Title: Streptomyces coelicolor Epimerase (SCO3326)

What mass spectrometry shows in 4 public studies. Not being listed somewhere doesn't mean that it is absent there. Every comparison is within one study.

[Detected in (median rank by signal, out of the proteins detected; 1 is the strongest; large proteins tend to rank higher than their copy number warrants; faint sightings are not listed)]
cultured cells: #1300 of 2100 (3 studies, 730 to 1400)

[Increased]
41 h vs 29 h after inoculation (after vs before phosphate depletion), in mycelium of Streptomyces coelicolor M145 from batch fermentations: quantified only in M145 41 h (n=3)

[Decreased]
strain 2H1A vs wild type, in Streptomyces coelicolor colonies grown on SFM agar: 1.5x (n=3)
strain 2H1I vs wild type, in Streptomyces coelicolor colonies grown on SFM agar: 3.4x (n=3)
strain 9H1A vs wild type, in Streptomyces coelicolor colonies grown on SFM agar: 2.9x (n=3)